**Gallus gallus NUP210 Nucleoporin 210**

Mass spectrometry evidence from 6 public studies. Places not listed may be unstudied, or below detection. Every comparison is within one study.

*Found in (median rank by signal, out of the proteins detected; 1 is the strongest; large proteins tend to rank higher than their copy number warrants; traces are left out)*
* bursa of Fabricius (Gallus gallus with Reticuloendotheliosis virus): rank 70 of 5600 (1 study)
* DT40 cells: rank 180 of 5100 (2 studies, 75 to 290)
* liver: rank 1900 of 5300 (1 study)

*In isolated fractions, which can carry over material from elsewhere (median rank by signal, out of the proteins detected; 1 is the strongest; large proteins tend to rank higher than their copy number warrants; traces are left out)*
* DT40 cells, chromatin: rank 180 of 4200 (1 study)

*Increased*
* chondrogenic micromass cultures from chicken embryonic limb bud chondroprogenitor cells; day 15 vs day 1 of chondrogenic culture: 2.3x (n=3)

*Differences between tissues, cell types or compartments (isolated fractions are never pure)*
* Gallus gallus embryo cells; migrasomes (collagen) vs cell body: 3.1x higher (n=3)
* Gallus gallus embryo cells; migrasomes (trypsin) vs cell body: 3.5x higher (n=2)